# Staphylococcus aureus SAOUHSC_02747 – DUF1801 domain-containing protein

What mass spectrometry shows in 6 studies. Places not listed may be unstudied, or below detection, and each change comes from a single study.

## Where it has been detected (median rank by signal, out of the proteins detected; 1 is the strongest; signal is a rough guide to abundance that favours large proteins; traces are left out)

• cultured cells; no. 910 of 1500 (5 studies, 360 to 990)

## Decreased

• monensin-resistant mutant 2 vs susceptible parent strain, in Staphylococcus aureus USA300 JE2 strains grown in Mueller-Hinton broth: 1.6-fold (n=2)
• monensin-resistant mutant 4 vs susceptible parent strain, in Staphylococcus aureus USA300 JE2 strains grown in Mueller-Hinton broth: 1.5-fold (n=2)

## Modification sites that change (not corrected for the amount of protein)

• T132 phosphorylation (Q2FVG5): stp deletion vs wild type, both at pH 5.5, in Staphylococcus aureus NCTC 8325 cells: 130-fold higher (n=4)